Escherichia coli L-glyceraldehyde 3-phosphate reductase (gpr)

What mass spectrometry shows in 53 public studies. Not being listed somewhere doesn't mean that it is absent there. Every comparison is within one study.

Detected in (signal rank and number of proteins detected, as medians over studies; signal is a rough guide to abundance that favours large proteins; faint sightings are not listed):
cultured cells (Escherichia coli with Piromyces finnis) | no. 560 of 1600 (1 study)
cultured cells | no. 640 of 1900 (46 studies, middle half 470 to 920)
adhered cells | no. 500 of 1000 (1 study)
cultured cells (Escherichia coli with Escherichia phage hildybeyeler) | no. 770 of 2400 (1 study)
biofilm | no. 960 of 2100 (2 studies, 720 to 1200)
cultured cells (Escherichia coli with Escherichia virus T7) | no. 1400 of 2700 (1 study)

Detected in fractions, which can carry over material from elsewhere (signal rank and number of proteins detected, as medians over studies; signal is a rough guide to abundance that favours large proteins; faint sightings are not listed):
cultured cells, soluble high molecular weight fraction | no. 220 of 1800 (1 study)

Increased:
Escherichia coli K-12 cultures grown in LB; carbon starvation (4 h in M9 salts without carbon) vs exponential growth in LB: 2-fold (n=2)
Escherichia coli MG1655 cultures grown to mid-log phase; rpoB H526Y mutant vs wild type: 3.3-fold (n=3)
Escherichia coli K-12 DH5α cells grown in M9LB medium; early stationary phase vs exponential phase: 1.6-fold (n=3)
engineered formatotrophic Escherichia coli K4 strains carrying the mevalonate pathway plasmid; evolved K4Me2 vs K4e parental strain, during mevalonate production: 1.7-fold (n=4)
engineered formatotrophic Escherichia coli K4 strains; evolved K4Me1 vs K4e parental strain: 1.6-fold (n=3)
engineered formatotrophic Escherichia coli K4 strains; evolved K4Me2 vs K4e parental strain: 1.6-fold (n=3)

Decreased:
Escherichia coli W3110 Δrha cells carrying a rhamnose-inducible expression vector, grown in LB; periplasmic hGH production (OmpA signal peptide) vs empty vector: 1.5-fold (n=3)
Escherichia coli K-12 cells growing in LB; 90 min outgrowth vs stationary phase (0 min): 2.7-fold (n=2)
Escherichia coli K-12 MG1655 cells grown in Gutnick minimal medium and nitrogen-starved for 24 h; hfq deletion vs wild type: 2.4-fold (n=3)
Escherichia coli ATCC 25922 grown to early stationary phase in Mueller-Hinton broth; nitroxoline-resistant mutant M1 vs wild type: 1.9-fold (n=4)
Escherichia coli ATCC 25922 grown to early stationary phase in Mueller-Hinton broth; nitroxoline-resistant mutant M10 vs wild type: 2.5-fold (n=4)
Escherichia coli K-12 MG1655 cultures; lon E240K suppressor vs rnpA49 parent, both at 30 C: 1.4-fold (n=2)
Escherichia coli K-12 MG1655 cultures; lon E240K suppressor vs rnpA49 parent, both at 40 C: 1.5-fold (n=2)
Escherichia coli ATCC 25922 cells grown in LB to early stationary phase; corramycin (0.125x MIC) vs DMSO: 2.5-fold (n=4)